Gastric corpus proteins in Mongolian gerbils with H. pylori-induced atrophic gastritis compared with uninfected animals (rows 1–218 of 436)

Mongolian gerbils infected for 12–16 weeks with Helicobacter pylori strain 7.13, which has an active Cag type IV secretion system, can develop atrophic gastritis. In this condition parietal and chief cells are lost from the corpus, and in this model it was accompanied by dysplasia or invasive carcinoma. Corpus tissue from such animals was compared with corpus from uninfected animals by label-free LC-MS/MS of tryptic peptides extracted from tissue sections.

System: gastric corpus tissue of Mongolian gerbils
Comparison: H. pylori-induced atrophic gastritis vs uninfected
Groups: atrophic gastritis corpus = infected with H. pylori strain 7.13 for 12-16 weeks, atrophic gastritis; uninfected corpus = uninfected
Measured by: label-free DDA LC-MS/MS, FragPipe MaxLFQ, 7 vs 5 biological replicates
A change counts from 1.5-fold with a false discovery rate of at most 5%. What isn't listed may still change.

Of 1542 proteins tested, 173 were higher and 263 lower in “atrophic gastritis corpus” than in “uninfected corpus”.

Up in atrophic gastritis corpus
XP_021498711.1 signal transducer and activator of transcription 1-alpha/beta isoform X2 — 34x, q=0.001
XP_021491611.1 coronin-1A — 18x, q=0.001
XP_021499308.1 lysozyme C-2 — 16x, q=0.003
XP_021519633.1 eosinophil peroxidase — 13x, q=0.002
XP_021498254.1 tryptophan--tRNA ligase, cytoplasmic — 11x, q=0.002
XP_021519631.1 myeloperoxidase — 8.7x, q=0.01
XP_021490726.1 plastin-2 — 6.4x, q=0.001
XP_021484880.1 CD44 antigen — 5.8x, q=0.02
XP_021506014.1 proteasome activator complex subunit 1 — 5.6x, q=0.005
XP_021512947.1 cytosol aminopeptidase — 4.9x, q=0.003
XP_021496937.1 galectin-3 — 4.9x, q=0.02
XP_021511576.1 complement factor B — 4.8x, q=0.005
XP_021491523.1 major vault protein — 4.5x, q=0.002
XP_021516523.1 glutamine--fructose-6-phosphate aminotransferase [isomerizing] 1 isoform X1 — 4.3x, q=0.005
XP_021500376.1 GDP-mannose 4,6 dehydratase, partial — 4.2x, q=0.006
XP_021511544.1 complement C4-A — 4.1x, q=0.001
XP_021492652.1 tyrosine-protein phosphatase non-receptor type 6 isoform X1 — 3.9x, q=0.002
XP_021490288.1 fibrinogen beta chain — 3.7x, q=0.01
XP_021509336.1 leukocyte elastase inhibitor — 3.7x, q=0.003
XP_021490291.1 fibrinogen alpha chain — 3.6x, q=0.01
XP_021519867.1 rho guanine nucleotide exchange factor 1 — 3.5x, q=0.02
XP_021506879.1 xanthine dehydrogenase/oxidase isoform X1 — 3.5x, q=0.05
XP_021514945.1 glucose-6-phosphate 1-dehydrogenase — 3.3x, q=0.002
XP_021501566.1 nicotinamide phosphoribosyltransferase isoform X1 — 3.2x, q=0.005
XP_021490289.1 fibrinogen gamma chain isoform X1 — 3.2x, q=0.02
XP_021503753.1 N-acetylgalactosaminyltransferase 7 isoform X1 — 3.2x, q=0.01
NP_001181530.1 rho-related — 3.2x, q=0.001
XP_021504449.1 cytosolic non-specific dipeptidase — 3.2x, q=0.01
XP_021507131.1 nucleolar RNA helicase 2 — 3.2x, q=0.01
XP_021507233.1 fibronectin isoform X7 — 3.1x, q=0.01
XP_021487496.1 complement C3 — 3.1x, q=0.008
XP_021516418.1 pregnancy zone protein-like — 3.1x, q=0.01
XP_021507057.1 anterior gradient protein 2 homolog — 3.1x, q=0.008
XP_021505579.1 protein FAM3D isoform X1 — 2.9x, q=0.003
XP_021484942.1 protein XRP2 — 2.9x, q=0.003
XP_021500537.1 histone H1.1 — 2.8x, q=0.02
XP_021488044.1 6-phosphogluconate dehydrogenase, decarboxylating — 2.8x, q=0.002
XP_021490888.1 inter-alpha-trypsin inhibitor heavy chain H1 isoform X2 — 2.5x, q=0.02
XP_021483159.1 2',3'-cyclic-nucleotide 3'-phosphodiesterase isoform X1 — 2.5x, q=0.002
XP_021508209.1 annexin A1 — 2.5x, q=0.01
XP_021502692.1 serine protease inhibitor A3N-like — 2.5x, q=0.05
XP_021511433.1 mucin-5AC-like — 2.4x, q=0.01
XP_021504683.1 protein CASC4 isoform X1 — 2.3x, q=0.03
XP_021515736.1 actin-related protein 2/3 complex subunit 1B — 2.3x, q=0.002
XP_021497845.1 vasodilator-stimulated phosphoprotein isoform X1 — 2.3x, q=0.003
XP_021516196.1 cytoskeleton-associated protein 4 — 2.3x, q=0.003
XP_021496187.1 acetyl-coenzyme A synthetase, cytoplasmic isoform X1 — 2.3x, q=0.02
XP_021519595.1 protein-glutamine gamma-glutamyltransferase 2 — 2.3x, q=0.008
XP_021497873.1 apolipoprotein E — 2.3x, q=0.01
XP_021515508.1 bifunctional 3'-phosphoadenosine 5'-phosphosulfate synthase 2 isoform X1 — 2.3x, q=0.005
XP_021498881.1 polypeptide N-acetylgalactosaminyltransferase 4 — 2.3x, q=0.009
XP_021491746.1 ferritin heavy chain — 2.2x, q=0.02
XP_021507979.1 FACT complex subunit SPT16 — 2.2x, q=0.02
XP_021504287.1 SWI/SNF-related matrix-associated actin-dependent regulator of chromatin subfamily A member 5 — 2.2x, q=0.03
XP_021484157.1 mucin-6-like, partial — 2.2x, q=0.05
XP_021488326.1 murinoglobulin-2-like — 2.2x, q=0.02
ube2i SUMO-conjugating enzyme UBC9 from Xenopus tropicalis — 2.2x, q=0.002
XP_021513092.1 proteasome subunit beta type-1 — 2.1x, q=0.008
XP_021507285.1 profilin-1 — 2.1x, q=0.03
XP_021503461.1 Golgi membrane protein 1 isoform X1 — 2.1x, q=0.003
XP_021491177.1 5'(3')-deoxyribonucleotidase, cytosolic type isoform X2 — 2.1x, q=0.005
Psma2 Proteasome subunit alpha type-2 from Mus musculus — 2.1x, q=0.002
XP_021487193.1 UDP-glucose 4-epimerase — 2.1x, q=0.03
XP_021484872.1 alpha-1-antitrypsin — 2.1x, q=0.03
XP_021503253.1 lysine--tRNA ligase isoform X2 — 2.1x, q=0.002
XP_021487392.1 proteasome subunit alpha type-5 — 2.1x, q=0.005
XP_021500156.1 transmembrane 9 superfamily member 2 — 2.1x, q=0.003
XP_021513412.1 von Willebrand factor A domain-containing protein 5A isoform X1 — 2x, q=0.01
XP_021518899.1 protein disulfide-isomerase A4 — 2x, q=0.003
XP_021506906.1 protein diaphanous homolog 1 isoform X1 — 2x, q=0.005
XP_021505521.1 protein disulfide-isomerase A3 — 2x, q=0.007
XP_021485341.1 murinoglobulin-2-like — 2x, q=0.03
XP_021504291.1 UBX domain-containing protein 4 isoform X1 — 2x, q=0.01
XP_021502206.1 — 2x, q=0.01
XP_021513038.1 myb-binding protein 1A — 2x, q=0.009
XP_021496207.1 RNA-binding protein 12 isoform X6 — 2x, q=0.03
XP_021495151.1 stromal membrane-associated protein 2 — 2x, q=0.003
NP_076467.2 Golgi phosphoprotein 3 — 2x, q=0.007
NP_001020869.1 splicing factor 3A subunit 3 — 1.9x, q=0.005
XP_021509768.1 ribosomal L1 domain-containing protein 1 — 1.9x, q=0.005
XP_021483737.1 thioredoxin — 1.9x, q=0.04
XP_021513170.1 protein sel-1 homolog 1 isoform X1 — 1.9x, q=0.02
XP_021506483.1 pyridoxal-dependent decarboxylase domain-containing protein 1 isoform X4 — 1.9x, q=0.005
XP_021498041.1 PRA1 family protein 3 — 1.9x, q=0.05
XP_006976104.1 proteasome subunit alpha type-7 — 1.9x, q=0.003
XP_021488771.1 ectonucleoside triphosphate diphosphohydrolase 1 — 1.9x, q=0.02
XP_021497169.1 acidic leucine-rich nuclear phosphoprotein 32 family member B isoform X1 — 1.9x, q=0.01
NP_001101587.1 coatomer subunit zeta-1 — 1.9x, q=0.01
XP_021493105.1 fatty acid synthase — 1.9x, q=0.01
XP_021485955.1 WD40 repeat-containing protein SMU1, partial — 1.9x, q=0.03
XP_021514799.1 proteasome subunit alpha type-6 — 1.9x, q=0.005
XP_021498626.1 annexin A7 isoform X1 — 1.9x, q=0.02
XP_021512512.1 ceramide synthase 2 isoform X1 — 1.9x, q=0.01
XP_021501899.1 interferon-induced transmembrane protein 3 — 1.8x, q=0.009
XP_021514175.1 poly(U)-binding-splicing factor PUF60 isoform X1 — 1.8x, q=0.03
XP_021483749.1 cytochrome P450 2B1-like — 1.8x, q=0.01
Arf4 ADP-ribosylation factor 4 from Mus musculus — 1.8x, q=0.003
NP_001099310.2 ras-related protein Rab-5C — 1.8x, q=0.01
XP_021511761.1 histone H1.5 isoform X1 — 1.8x, q=0.03
XP_021487171.1 arginine--tRNA ligase, cytoplasmic — 1.8x, q=0.01
XP_021486809.1 adenine phosphoribosyltransferase — 1.8x, q=0.02
XP_021495070.1 transmembrane protein 87A isoform X2 — 1.8x, q=0.04
NP_001193542.1 eIF5-mimic protein 2 — 1.8x, q=0.01
XP_021507051.1 basic leucine zipper and W2 domain-containing protein 2 — 1.8x, q=0.009
XP_021501968.1 5'-3' exoribonuclease 2 — 1.8x, q=0.01
XP_021492441.1 ras-related C3 botulinum toxin substrate 2 isoform X1 — 1.8x, q=0.01
XP_021505279.1 proteasome subunit alpha type-1 — 1.7x, q=0.006
XP_021492393.1 myosin-9 — 1.7x, q=0.005

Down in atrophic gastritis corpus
XP_021484094.1 chloride intracellular channel protein 6 — 6.5x, q=0.03
XP_021517775.1 gastric intrinsic factor — 5.3x, q=0.01
XP_021491837.1 alpha-2-HS-glycoprotein — 5.2x, q=0.03
XP_021509414.1 isocitrate dehydrogenase — 4.9x, q=0.02
XP_021498020.1 potassium-transporting ATPase alpha chain 1 isoform X1 — 4.9x, q=0.02
XP_021507909.1 smoothelin isoform X2 — 4.7x, q=0.01
NP_001244214.1 cysteine and glycine-rich protein 1 — 4.6x, q=0.009
XP_021490348.1 synemin isoform X1 — 4.5x, q=0.02
XP_021509716.1 synaptopodin-2-like — 4.3x, q=0.01
XP_021482505.1 cordon-bleu protein-like 1 — 4.3x, q=0.03
XP_021508693.1 potassium-transporting ATPase subunit beta-like — 4.2x, q=0.03
XP_021494369.1 acetyl-CoA acetyltransferase, mitochondrial isoform X1 — 4.2x, q=0.02
XP_021508326.1 glutathione S-transferase kappa 1 isoform X1 — 4.1x, q=0.02
XP_021481905.1 desmin — 4.1x, q=0.01
XP_021514532.1 L-lactate dehydrogenase B chain — 4.1x, q=0.02
XP_021489810.1 methylmalonate-semialdehyde dehydrogenase [acylating], mitochondrial — 4x, q=0.04
XP_021496072.1 branched-chain-amino-acid aminotransferase, mitochondrial — 4x, q=0.02
XP_021499508.1 calponin-1 — 3.9x, q=0.03
XP_021483980.1 cytochrome b-c1 complex subunit 7 — 3.9x, q=0.03
XP_021492818.1 protein disulfide-isomerase A2 — 3.9x, q=0.02
XP_021519964.1 tensin-1 isoform X1 — 3.8x, q=0.01
XP_021496875.1 polymerase I and transcript release factor — 3.7x, q=0.01
XP_021514527.1 decorin — 3.6x, q=0.007
XP_021492230.1 fatty acid-binding protein, heart — 3.6x, q=0.02
XP_021500321.1 aspartate aminotransferase, cytoplasmic — 3.6x, q=0.02
XP_021515377.1 beta-1-syntrophin, partial — 3.6x, q=0.02
XP_021514687.1 PDZ and LIM domain protein 3 — 3.5x, q=0.008
XP_021497016.1 cytochrome c oxidase subunit 6B1 — 3.4x, q=0.03
XP_021486328.1 perilipin-4-like, partial — 3.3x, q=0.02
XP_021488706.1 perilipin-4 — 3.3x, q=0.02
XP_021518043.1 dystrobrevin alpha — 3.2x, q=0.03
XP_021512842.1 high mobility group nucleosome-binding domain-containing protein 3 isoform X1 — 3.2x, q=0.02
XP_021501042.1 hydroxyacyl-coenzyme A dehydrogenase, mitochondrial — 3.1x, q=0.03
XP_021495421.1 transgelin — 3.1x, q=0.03
XP_021493274.1 succinate--CoA ligase — 3.1x, q=0.02
XP_021494794.1 drebrin isoform X1 — 3.1x, q=0.02
XP_021509442.1 sushi domain-containing protein 2 isoform X1 — 3x, q=0.01
XP_021483072.1 histone H1.0 — 3x, q=0.005
XP_021497539.1 basigin isoform X1 — 3x, q=0.007
XP_021513898.1 asporin — 3x, q=0.002
XP_021519107.1 acetyl-coenzyme A synthetase 2-like, mitochondrial — 3x, q=0.03
XP_021520496.1 four and a half LIM domains protein 1 isoform X3 — 3x, q=0.006
XP_021497108.1 — 3x, q=0.01
XP_021519537.1 NAD(P) transhydrogenase, mitochondrial-like — 2.9x, q=0.03
XP_021511268.1 CDGSH iron-sulfur domain-containing protein 1 — 2.9x, q=0.01
XP_021486568.1 tetratricopeptide repeat protein 38 — 2.9x, q=0.04
XP_021496278.1 isovaleryl-CoA dehydrogenase, mitochondrial — 2.9x, q=0.05
XP_021500381.1 enoyl-CoA delta isomerase 1, mitochondrial — 2.8x, q=0.05
XP_021516757.1 NADH dehydrogenase [ubiquinone] iron-sulfur protein 5-like — 2.7x, q=0.03
XP_021493515.1 enoyl-CoA hydratase, mitochondrial — 2.7x, q=0.04
XP_021490582.1 peptidyl-prolyl cis-trans isomerase FKBP11 isoform X1 — 2.7x, q=0.01
XP_021488531.1 glutamine synthetase — 2.7x, q=0.04
XP_021502204.1 aconitate hydratase, mitochondrial — 2.7x, q=0.03
XP_021508123.1 succinate--CoA ligase — 2.7x, q=0.03
XP_021489229.1 chondroitin sulfate proteoglycan 4 — 2.7x, q=0.02
XP_021486361.1 neuroblast differentiation-associated protein AHNAK-like, partial — 2.7x, q=0.02
XP_021492353.1 leiomodin-1 — 2.6x, q=0.01
XP_021499770.1 caveolin-2 — 2.6x, q=0.007
XP_021501898.1 epidermal growth factor receptor kinase substrate 8-like protein 2 — 2.6x, q=0.01
XP_021512905.1 protein NipSnap homolog 2 isoform X1 — 2.6x, q=0.05
XP_021520537.1 methyl-CpG-binding protein 2 isoform X1 — 2.6x, q=0.002
XP_021513175.1 2-oxoisovalerate dehydrogenase subunit alpha, mitochondrial — 2.6x, q=0.05
XP_021508562.1 NADH dehydrogenase [ubiquinone] 1 alpha subcomplex subunit 7 isoform X2 — 2.6x, q=0.04
XP_021514845.1 ankyrin-3 isoform X1 — 2.6x, q=0.01
XP_021510931.1 cysteine-rich protein 2 — 2.6x, q=0.01
XP_021511688.1 sarcolemmal membrane-associated protein isoform X1 — 2.6x, q=0.008
XP_021501306.1 ATP synthase subunit e, mitochondrial — 2.6x, q=0.04
XP_021488478.1 3-hydroxyisobutyrate dehydrogenase, mitochondrial — 2.6x, q=0.04
XP_021506438.1 long-chain-fatty-acid--CoA ligase 1 isoform X1 — 2.6x, q=0.006
XP_021519247.1 propionyl-CoA carboxylase beta chain, mitochondrial, partial — 2.6x, q=0.04
XP_021503969.1 EH domain-containing protein 2 — 2.6x, q=0.03
XP_021499484.1 KN motif and ankyrin repeat domain-containing protein 2 — 2.6x, q=0.01
XP_021498829.1 protein kinase C and casein kinase substrate in neurons protein 2 isoform X4 — 2.6x, q=0.02
XP_021518735.1 tenascin-X-like, partial — 2.5x, q=0.02
XP_021490305.1 myosin light chain kinase, smooth muscle isoform X1 — 2.5x, q=0.02
XP_021519150.1 lumican — 2.5x, q=0.006
XP_021507504.1 neuroblast differentiation-associated protein AHNAK isoform X1 — 2.5x, q=0.01
XP_021487622.1 succinate--CoA ligase — 2.5x, q=0.04
XP_021506651.1 band 4.1-like protein 1 isoform X5 — 2.5x, q=0.01
XP_021488727.1 sorbin and SH3 domain-containing protein 1 isoform X4 — 2.5x, q=0.008
XP_021513229.1 myosin-11 isoform X4 — 2.5x, q=0.03
NP_001103111.1 H2B.U histone 1 — 2.5x, q=0.002
XP_021501318.1 fatty acid-binding protein, adipocyte — 2.5x, q=0.005
XP_006984342.1 caveolin-1 — 2.5x, q=0.01
XP_021488839.1 acyl-CoA dehydrogenase family member 10 — 2.5x, q=0.02
XP_021513163.1 cytochrome P450 2S1 isoform X1 — 2.5x, q=0.04
Cycs Cytochrome c, somatic — 2.5x, q=0.04
XP_021519240.1 cytochrome c oxidase subunit NDUFA4 — 2.4x, q=0.03
XP_021510224.1 laminin subunit alpha-2 — 2.4x, q=0.006
XP_021500105.1 propionyl-CoA carboxylase alpha chain, mitochondrial isoform X1 — 2.4x, q=0.03
XP_021513232.1 myosin-11 isoform X7 — 2.4x, q=0.03
XP_021489798.1 isochorismatase domain-containing protein 1 — 2.4x, q=0.01
XP_021494780.1 PDZ and LIM domain protein 7 isoform X1 — 2.4x, q=0.01
XP_021496865.1 membrane primary amine oxidase — 2.4x, q=0.03
XP_021517555.1 filamin-C — 2.4x, q=0.01
XP_021508614.1 cytochrome b-c1 complex subunit Rieske, mitochondrial — 2.4x, q=0.05
XP_021509873.1 dihydrolipoyl dehydrogenase, mitochondrial — 2.4x, q=0.05
XP_021492430.1 thiosulfate sulfurtransferase — 2.4x, q=0.03
XP_021519664.1 28S ribosomal protein S36, mitochondrial — 2.4x, q=0.03
XP_021508566.1 MICOS complex subunit Mic19-like — 2.4x, q=0.05
XP_021510744.1 protein kinase C delta-binding protein — 2.4x, q=0.005
XP_021495584.1 rab11 family-interacting protein 1 isoform X1 — 2.4x, q=0.01
XP_021507388.1 NADH dehydrogenase [ubiquinone] 1 alpha subcomplex subunit 2 — 2.4x, q=0.03
XP_021483598.1 delta-1-pyrroline-5-carboxylate dehydrogenase, mitochondrial — 2.4x, q=0.03
XP_021494005.1 collagen alpha-1(V) chain isoform X1 — 2.3x, q=0.006
XP_021483501.1 alpha-parvin — 2.3x, q=0.02
XP_021518529.1 laminin subunit beta-2 — 2.3x, q=0.03
XP_021503187.1 supervillin isoform X8 — 2.3x, q=0.03

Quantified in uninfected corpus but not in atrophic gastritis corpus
XP_021491995.1 junctophilin-2 — 4/5 replicates
XP_021517416.1 delta-sarcoglycan, partial — 4/5 replicates

Proteins higher in atrophic corpus include interferon-related STAT1 and proteasome activator subunit 1, neutrophil and eosinophil enzymes (myeloperoxidase, eosinophil peroxidase, lysozyme C-2), complement factors and fibrinogen chains, consistent with immune cell infiltration and plasma leakage. Lower proteins include the parietal cell H+/K+ ATPase, gastric intrinsic factor and many mitochondrial metabolic enzymes. Smooth muscle proteins such as desmin, calponin-1, smoothelin and leiomodin-1 are also lower, which may partly reflect a thicker, inflamed mucosa diluting the muscle layer.